Title: COG7 (Conserved oligomeric Golgi complex subunit 7) in Saccharomyces cerevisiae

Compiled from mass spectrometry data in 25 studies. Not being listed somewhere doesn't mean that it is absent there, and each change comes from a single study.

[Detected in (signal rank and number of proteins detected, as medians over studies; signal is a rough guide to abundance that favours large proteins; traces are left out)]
- cultured cells [rank 2000 of 3900 (24 studies, middle half 1500 to 2400)]

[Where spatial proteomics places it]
- golgi apparatus [yeast cells]
- Golgi apparatus [yeast cells]

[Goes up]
- Hsf1 depletion with Msn2/Msn4 deletion vs wild type, at 37 °C for 60 min [Saccharomyces cerevisiae cells]: 2.2× (n=3)